Title: Sus scrofa XP_005668301.1 isopentenyl-diphosphate Delta-isomerase 1 isoform X2

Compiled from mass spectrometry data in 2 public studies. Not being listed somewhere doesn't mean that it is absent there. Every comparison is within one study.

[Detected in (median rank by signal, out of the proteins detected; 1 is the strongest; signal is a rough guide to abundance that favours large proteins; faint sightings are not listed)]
* skeletal muscle (thigh); no. 980 of 1700 (1 study)
* skeletal muscle (upper arm); no. 1000 of 1600 (1 study)
* skeletal muscle; no. 1400 of 2100 (1 study)

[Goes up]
* differentiated vs proliferating, DMD — satellite cells isolated from skeletal muscle of 3-day-old pigs and expanded in culture — 2.6-fold (n=4)